RPL22L1 Uncharacterized protein, Gallus gallus

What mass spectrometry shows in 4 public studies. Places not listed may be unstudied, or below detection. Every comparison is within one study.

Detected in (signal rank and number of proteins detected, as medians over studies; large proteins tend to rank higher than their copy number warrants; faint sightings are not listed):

DT40 cells [no. 930 of 6100 (1 study)]
chondrogenic micromass culture [no. 1000 of 5900 (1 study)]
midbrain [no. 3400 of 5800 (1 study)]
brain [no. 3900 of 6300 (1 study)]

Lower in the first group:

chondrogenic micromass cultures from chicken embryonic limb bud chondroprogenitor cells; day 15 vs day 1 of chondrogenic culture: 5.7× (n=3)
chondrogenic micromass cultures from chicken embryonic limb bud chondroprogenitor cells; day 6 vs day 1 of chondrogenic culture: 6× (n=3)